Title: CELE_Y69A2AR.1, Brix domain-containing protein in Caenorhabditis elegans

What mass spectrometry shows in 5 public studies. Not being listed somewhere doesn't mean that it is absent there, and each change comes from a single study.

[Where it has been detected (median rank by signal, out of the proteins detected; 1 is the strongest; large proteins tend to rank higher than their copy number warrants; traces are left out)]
  whole organism; #3100 of 4500 (2 studies, 2600 to 3600)
  young adult; #3500 of 5400 (1 study)

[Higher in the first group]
  whole Caenorhabditis elegans worms | ufd-3 mutant vs wild type | 2× (n=3)
  whole 4-day-old adult Caenorhabditis elegans EG1285 unc-47p::GFP GABAergic reporter worms | 200 µg/mL silica nanoparticles vs water mock control | 2.3× (n=6)